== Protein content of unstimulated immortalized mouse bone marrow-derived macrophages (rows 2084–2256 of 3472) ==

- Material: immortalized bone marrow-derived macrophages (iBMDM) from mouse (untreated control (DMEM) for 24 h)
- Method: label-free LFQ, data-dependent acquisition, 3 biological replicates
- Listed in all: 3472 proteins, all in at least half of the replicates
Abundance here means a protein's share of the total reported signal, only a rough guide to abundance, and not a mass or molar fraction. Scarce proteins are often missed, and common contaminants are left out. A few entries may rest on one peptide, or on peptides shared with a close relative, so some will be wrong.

{"gene_name": "Dhodh", "name": "Dihydroorotate dehydrogenase (quinone), mitochondrial", "share (ppm)": 34}
{"gene_name": "Dnajc9", "name": "DnaJ homolog subfamily C member 9", "share (ppm)": 34}
{"gene_name": "Cpt1a", "name": "Carnitine O-palmitoyltransferase 1, liver isoform", "share (ppm)": 34}
{"gene_name": "Cmtr1", "name": "Cap-specific mRNA (nucleoside-2'-O-)-methyltransferase 1", "share (ppm)": 34}
{"gene_name": "Edc4", "name": "Enhancer of mRNA-decapping protein 4", "share (ppm)": 34}
{"gene_name": "Brd4", "name": "Bromodomain-containing protein 4", "share (ppm)": 34}
{"gene_name": "Erlin2", "name": "Erlin-2", "share (ppm)": 34}
{"gene_name": "Ankrd44", "name": "Serine/threonine-protein phosphatase 6 regulatory ankyrin repeat subunit B", "share (ppm)": 34}
{"gene_name": "Thoc1", "name": "THO complex subunit 1", "share (ppm)": 34}
{"gene_name": "Hectd1", "name": "E3 ubiquitin-protein ligase HECTD1", "share (ppm)": 34}
{"gene_name": "Flii", "name": "Protein flightless-1 homolog", "share (ppm)": 34}
{"gene_name": "Dnajc24", "name": "DnaJ homolog subfamily C member 24", "share (ppm)": 34}
{"gene_name": "Slc25a12", "name": "Electrogenic aspartate/glutamate antiporter SLC25A12, mitochondrial", "share (ppm)": 34}
{"gene_name": "Elf1", "name": "ETS-related transcription factor Elf-1", "share (ppm)": 34}
{"gene_name": "Rad23a", "name": "UV excision repair protein RAD23 homolog A", "share (ppm)": 34}
{"gene_name": "Erlin1", "name": "Erlin-1", "share (ppm)": 34}
{"gene_name": "Nfu1", "name": "NFU1 iron-sulfur cluster scaffold homolog, mitochondrial", "share (ppm)": 34}
{"gene_name": "Commd9", "name": "COMM domain-containing protein 9", "share (ppm)": 34}
{"gene_name": "Nvl", "name": "Nuclear valosin-containing protein-like", "share (ppm)": 34}
{"gene_name": "Utp23", "name": "rRNA-processing protein UTP23 homolog", "share (ppm)": 34}
{"gene_name": "Atrx", "name": "Transcriptional regulator ATRX", "share (ppm)": 34}
{"gene_name": "Vps26a", "name": "Vacuolar protein sorting-associated protein 26A", "share (ppm)": 34}
{"gene_name": "Taco1", "name": "Translational activator of cytochrome c oxidase 1", "share (ppm)": 34}
{"gene_name": "Mrc1", "name": "Macrophage mannose receptor 1", "share (ppm)": 34}
{"gene_name": "Pf4", "name": "Platelet factor 4", "share (ppm)": 34}
{"gene_name": "Ep300", "name": "Histone acetyltransferase p300", "share (ppm)": 34}
{"gene_name": "Mrpl24", "name": "Large ribosomal subunit protein uL24m", "share (ppm)": 34}
{"gene_name": "Pop1", "name": "Processing", "share (ppm)": 34}
{"gene_name": "Arhgap12", "name": "Rho GTPase-activating protein 12", "share (ppm)": 34}
{"gene_name": "Lzic", "name": "Protein LZIC", "share (ppm)": 34}
{"gene_name": "Atxn2", "name": "Ataxin-2", "share (ppm)": 34}
{"gene_name": "Preb", "name": "Guanine nucleotide-exchange factor SEC12", "share (ppm)": 34}
{"gene_name": "Ddx18", "name": "ATP-dependent RNA helicase DDX18", "share (ppm)": 34}
{"gene_name": "Septin6", "name": "Septin-6", "share (ppm)": 34}
{"gene_name": "Cdc73", "name": "Parafibromin", "share (ppm)": 34}
{"gene_name": "Utp18", "name": "U3 small nucleolar RNA-associated protein 18 homolog", "share (ppm)": 34}
{"gene_name": "Bag6", "name": "Large proline-rich protein BAG6", "share (ppm)": 34}
{"gene_name": "Vav3", "name": "Guanine nucleotide exchange factor VAV3", "share (ppm)": 34}
{"gene_name": "Pcyt1a", "name": "Choline-phosphate cytidylyltransferase A", "share (ppm)": 34}
{"gene_name": "Ncapd2", "name": "Condensin complex subunit 1", "share (ppm)": 34}
{"gene_name": "Ctps1", "name": "CTP synthase 1", "share (ppm)": 33}
{"gene_name": "Tubb2b", "name": "Tubulin beta-2B chain", "share (ppm)": 33}
{"gene_name": "Lpp", "name": "Lipoma-preferred partner homolog", "share (ppm)": 33}
{"gene_name": "Ide", "name": "Insulin-degrading enzyme", "share (ppm)": 33}
{"gene_name": "Aimp2", "name": "Aminoacyl tRNA synthase complex-interacting multifunctional protein 2", "share (ppm)": 33}
{"gene_name": "Eefsec", "name": "Selenocysteine-specific elongation factor", "share (ppm)": 33}
{"gene_name": "Ttc4", "name": "Tetratricopeptide repeat protein 4", "share (ppm)": 33}
{"gene_name": "Rbm28", "name": "RNA-binding protein 28", "share (ppm)": 33}
{"gene_name": "Umps", "name": "Uridine 5'-monophosphate synthase", "share (ppm)": 33}
{"gene_name": "Eif3e", "name": "Eukaryotic translation initiation factor 3 subunit E", "share (ppm)": 33}
{"gene_name": "Dnajc3", "name": "DnaJ homolog subfamily C member 3", "share (ppm)": 33}
{"gene_name": "Phf6", "name": "PHD finger protein 6", "share (ppm)": 33}
{"gene_name": "Nagpa", "name": "N-acetylglucosamine-1-phosphodiester alpha-N-acetylglucosaminidase", "share (ppm)": 33}
{"gene_name": "Kcnab2", "name": "Voltage-gated potassium channel subunit beta-2", "share (ppm)": 33}
{"gene_name": "Pmpca", "name": "Mitochondrial-processing peptidase subunit alpha", "share (ppm)": 33}
{"gene_name": "Denr", "name": "Density-regulated protein", "share (ppm)": 33}
{"gene_name": "Hmbs", "name": "Porphobilinogen deaminase", "share (ppm)": 33}
{"gene_name": "Lypla1", "name": "Acyl-protein thioesterase 1", "share (ppm)": 33}
{"gene_name": "Nop14", "name": "Nucleolar protein 14", "share (ppm)": 33}
{"gene_name": "Scamp3", "name": "Secretory carrier-associated membrane protein 3", "share (ppm)": 33}
{"gene_name": "Mrpl17", "name": "Large ribosomal subunit protein bL17m", "share (ppm)": 33}
{"gene_name": "Synj1", "name": "Synaptojanin-1", "share (ppm)": 33}
{"gene_name": "Nploc4", "name": "Nuclear protein localization protein 4 homolog", "share (ppm)": 33}
{"gene_name": "Sfxn1", "name": "Sideroflexin-1", "share (ppm)": 33}
{"gene_name": "Mrps14", "name": "Small ribosomal subunit protein uS14m", "share (ppm)": 33}
{"gene_name": "Epb41l1", "name": "Band 4.1-like protein 1", "share (ppm)": 33}
{"gene_name": "Nol9", "name": "Polynucleotide 5'-hydroxyl-kinase NOL9", "share (ppm)": 33}
{"gene_name": "Efl1", "name": "Elongation factor-like GTPase 1", "share (ppm)": 33}
{"gene_name": "Ccar2", "name": "Cell cycle and apoptosis regulator protein 2", "share (ppm)": 33}
{"gene_name": "Ythdf2", "name": "YTH domain-containing family protein 2", "share (ppm)": 33}
{"gene_name": "Cul1", "name": "Cullin-1", "share (ppm)": 33}
{"gene_name": "Psmg3", "name": "Proteasome assembly chaperone 3", "share (ppm)": 33}
{"gene_name": "Eif2s3y", "name": "Eukaryotic translation initiation factor 2 subunit 3, Y-linked", "share (ppm)": 33}
{"gene_name": "Fli1", "name": "Friend leukemia integration 1 transcription factor", "share (ppm)": 33}
{"gene_name": "Gps1", "name": "COP9 signalosome complex subunit 1", "share (ppm)": 33}
{"gene_name": "Abt1", "name": "Activator of basal transcription 1", "share (ppm)": 33}
{"gene_name": "Eif3k", "name": "Eukaryotic translation initiation factor 3 subunit K", "share (ppm)": 33}
{"gene_name": "Hdgfl2", "name": "Hepatoma-derived growth factor-related protein 2", "share (ppm)": 33}
{"gene_name": "Psmd3", "name": "26S proteasome non-ATPase regulatory subunit 3", "share (ppm)": 33}
{"gene_name": "Ppp1r12a", "name": "Protein phosphatase 1 regulatory subunit 12A", "share (ppm)": 33}
{"gene_name": "Srp9", "name": "Signal recognition particle 9 kDa protein", "share (ppm)": 32}
{"gene_name": "Ndufv1", "name": "NADH dehydrogenase [ubiquinone] flavoprotein 1, mitochondrial", "share (ppm)": 32}
{"gene_name": "Ddx52", "name": "Probable ATP-dependent RNA helicase DDX52", "share (ppm)": 32}
{"gene_name": "Smap2", "name": "Stromal membrane-associated protein 2", "share (ppm)": 32}
{"gene_name": "Rnf40", "name": "E3 ubiquitin-protein ligase BRE1B", "share (ppm)": 32}
{"gene_name": "Scfd1", "name": "Sec1 family domain-containing protein 1", "share (ppm)": 32}
{"gene_name": "Rragc", "name": "Ras-related GTP-binding protein C", "share (ppm)": 32}
{"gene_name": "Creld2", "name": "Protein disulfide isomerase Creld2", "share (ppm)": 32}
{"gene_name": "Acad9", "name": "Complex I assembly factor ACAD9, mitochondrial", "share (ppm)": 32}
{"gene_name": "Epn1", "name": "Epsin-1", "share (ppm)": 32}
{"gene_name": "Ccdc88b", "name": "Coiled-coil domain-containing protein 88B", "share (ppm)": 32}
{"gene_name": "Arfgap1", "name": "ADP-ribosylation factor GTPase-activating protein 1", "share (ppm)": 32}
{"gene_name": "Ubxn4", "name": "UBX domain-containing protein 4", "share (ppm)": 32}
{"gene_name": "Bcl10", "name": "B-cell lymphoma/leukemia 10", "share (ppm)": 32}
{"gene_name": "Rab3gap1", "name": "Rab3 GTPase-activating protein catalytic subunit", "share (ppm)": 32}
{"gene_name": "Ubxn6", "name": "UBX domain-containing protein 6", "share (ppm)": 32}
{"gene_name": "Chtop", "name": "Chromatin target of PRMT1 protein", "share (ppm)": 32}
{"gene_name": "Bms1", "name": "BMS1 homolog, ribosome assembly protein (Yeast)", "share (ppm)": 32}
{"gene_name": "Hs1bp3", "name": "HCLS1-binding protein 3", "share (ppm)": 32}
{"gene_name": "Mrtfb", "name": "Myocardin-related transcription factor B", "share (ppm)": 32}
{"gene_name": "Get3", "name": "ATPase GET3", "share (ppm)": 32}
{"gene_name": "Nfkb2", "name": "Nuclear factor NF-kappa-B p100 subunit", "share (ppm)": 32}
{"gene_name": "Cert1", "name": "Ceramide transfer protein", "share (ppm)": 32}
{"gene_name": "Eef1akmt1", "name": "EEF1A lysine methyltransferase 1", "share (ppm)": 32}
{"gene_name": "Ciao2b", "name": "Cytosolic iron-sulfur assembly component 2B", "share (ppm)": 32}
{"gene_name": "Glyr1", "name": "Cytokine-like nuclear factor N-PAC", "share (ppm)": 32}
{"gene_name": "Uqcr10", "name": "Cytochrome b-c1 complex subunit 9", "share (ppm)": 32}
{"gene_name": "Snrpb2", "name": "U2 small nuclear ribonucleoprotein B''", "share (ppm)": 32}
{"gene_name": "Parp14", "name": "Protein mono-ADP-ribosyltransferase PARP14", "share (ppm)": 32}
{"gene_name": "Dnajc13", "name": "DnaJ heat shock protein family (Hsp40) member C13", "share (ppm)": 32}
{"gene_name": "Arsa", "name": "Arylsulfatase A", "share (ppm)": 32}
{"gene_name": "Ddx51", "name": "ATP-dependent RNA helicase DDX51", "share (ppm)": 31}
{"gene_name": "Nln", "name": "Neurolysin, mitochondrial", "share (ppm)": 31}
{"gene_name": "Eef1a2", "name": "Elongation factor 1-alpha 2", "share (ppm)": 31}
{"gene_name": "Hmgn2", "name": "Non-histone chromosomal protein HMG-17", "share (ppm)": 31}
{"gene_name": "Birc6", "name": "Dual E2 ubiquitin-conjugating enzyme/E3 ubiquitin-protein ligase BIRC6", "share (ppm)": 31}
{"gene_name": "Vma12", "name": "Vacuolar ATPase assembly protein VMA12", "share (ppm)": 31}
{"gene_name": "Ubfd1", "name": "Ubiquitin domain-containing protein UBFD1", "share (ppm)": 31}
{"gene_name": "Sphk2", "name": "Sphingosine kinase 2", "share (ppm)": 31}
{"gene_name": "Ube4b", "name": "Ubiquitin conjugation factor E4 B", "share (ppm)": 31}
{"gene_name": "Htatip2", "name": "Protein HTATIP2", "share (ppm)": 31}
{"gene_name": "Wdr12", "name": "Ribosome biogenesis protein WDR12", "share (ppm)": 31}
{"gene_name": "Mrrf", "name": "Ribosome-recycling factor, mitochondrial", "share (ppm)": 31}
{"gene_name": "Rprd1a", "name": "Regulation of nuclear pre-mRNA domain-containing protein 1A", "share (ppm)": 31}
{"gene_name": "Tm9sf3", "name": "Transmembrane 9 superfamily member 3", "share (ppm)": 31}
{"gene_name": "Leo1", "name": "RNA polymerase-associated protein LEO1", "share (ppm)": 31}
{"gene_name": "Hsd17b12", "name": "Very-long-chain 3-oxoacyl-CoA reductase", "share (ppm)": 31}
{"gene_name": "Mrpl30", "name": "Large ribosomal subunit protein uL30m", "share (ppm)": 31}
{"gene_name": "Nucb2", "name": "Nucleobindin-2", "share (ppm)": 31}
{"gene_name": "Pip4k2c", "name": "Phosphatidylinositol 5-phosphate 4-kinase type-2 gamma", "share (ppm)": 31}
{"gene_name": "Srfbp1", "name": "Serum response factor-binding protein 1", "share (ppm)": 31}
{"gene_name": "Baz1b", "name": "Tyrosine-protein kinase BAZ1B", "share (ppm)": 31}
{"gene_name": "Cdc34", "name": "Ubiquitin-conjugating enzyme E2 R1", "share (ppm)": 31}
{"gene_name": "Rbpj", "name": "Recombining binding protein suppressor of hairless", "share (ppm)": 31}
{"gene_name": "Ahcyl2", "name": "Putative adenosylhomocysteinase 3", "share (ppm)": 31}
{"gene_name": "Ubash3b", "name": "Ubiquitin-associated and SH3 domain-containing protein B", "share (ppm)": 31}
{"gene_name": "Ints12", "name": "Integrator complex subunit 12", "share (ppm)": 31}
{"gene_name": "Nup35", "name": "Nucleoporin NUP35", "share (ppm)": 31}
{"gene_name": "Atp6v0d1", "name": "V-type proton ATPase subunit d 1", "share (ppm)": 31}
{"gene_name": "Themis2", "name": "Protein THEMIS2", "share (ppm)": 31}
{"gene_name": "Zfpl1", "name": "Zinc finger protein-like 1", "share (ppm)": 31}
{"gene_name": "Acot9", "name": "Acyl-coenzyme A thioesterase 9, mitochondrial", "share (ppm)": 31}
{"gene_name": "Ilkap", "name": "Integrin-linked kinase-associated serine/threonine phosphatase 2C", "share (ppm)": 31}
{"gene_name": "Igf2bp3", "name": "Insulin-like growth factor 2 mRNA-binding protein 3", "share (ppm)": 31}
{"gene_name": "Fxr2", "name": "RNA-binding protein FXR2", "share (ppm)": 30}
{"gene_name": "Gstp1", "name": "Glutathione S-transferase P 1", "share (ppm)": 30}
{"gene_name": "Stam", "name": "Signal transducing adapter molecule 1", "share (ppm)": 30}
{"gene_name": "Dennd4c", "name": "DENN domain-containing protein 4C", "share (ppm)": 30}
{"gene_name": "Pdcd11", "name": "Protein RRP5 homolog", "share (ppm)": 30}
{"gene_name": "Neu1", "name": "Sialidase-1", "share (ppm)": 30}
{"gene_name": "Cdkn2aipnl", "name": "CDKN2AIP N-terminal-like protein", "share (ppm)": 30}
{"gene_name": "Hscb", "name": "Iron-sulfur cluster co-chaperone protein HscB", "share (ppm)": 30}
{"gene_name": "Dap3", "name": "Small ribosomal subunit protein mS29", "share (ppm)": 30}
{"gene_name": "Nol7", "name": "U3 small nucleolar RNA-associated protein NOL7", "share (ppm)": 30}
{"gene_name": "Atg5", "name": "Autophagy protein 5", "share (ppm)": 30}
{"gene_name": "Fundc2", "name": "FUN14 domain-containing protein 2", "share (ppm)": 30}
{"gene_name": "Cox17", "name": "Cytochrome c oxidase copper chaperone", "share (ppm)": 30}
{"gene_name": "Ctps2", "name": "CTP synthase 2", "share (ppm)": 30}
{"gene_name": "Slx9", "name": "Ribosome biogenesis protein SLX9 homolog", "share (ppm)": 30}
{"gene_name": "Tifa", "name": "TRAF-interacting protein with FHA domain-containing protein A", "share (ppm)": 30}
{"gene_name": "Mapre2", "name": "Microtubule-associated protein RP/EB family member 2", "share (ppm)": 30}
{"gene_name": "Parp3", "name": "Protein mono-ADP-ribosyltransferase PARP3", "share (ppm)": 30}
{"gene_name": "Guf1", "name": "Translation factor Guf1, mitochondrial", "share (ppm)": 30}
{"gene_name": "Arhgap1", "name": "Rho GTPase-activating protein 1", "share (ppm)": 30}
{"gene_name": "Kif3b", "name": "Kinesin-like protein KIF3B", "share (ppm)": 30}
{"gene_name": "Exosc2", "name": "Exosome complex component RRP4", "share (ppm)": 30}
{"gene_name": "Appl1", "name": "DCC-interacting protein 13-alpha", "share (ppm)": 30}
{"gene_name": "Nop53", "name": "Ribosome biogenesis protein NOP53", "share (ppm)": 30}
{"gene_name": "Cpt2", "name": "Carnitine O-palmitoyltransferase 2, mitochondrial", "share (ppm)": 30}
{"gene_name": "Zmat2", "name": "Zinc finger matrin-type protein 2", "share (ppm)": 30}
{"gene_name": "Cyc1", "name": "Cytochrome c1, heme protein, mitochondrial", "share (ppm)": 29}
{"gene_name": "Cdkn2aip", "name": "CDKN2A-interacting protein", "share (ppm)": 29}
{"gene_name": "Rabac1", "name": "Prenylated Rab acceptor protein 1", "share (ppm)": 29}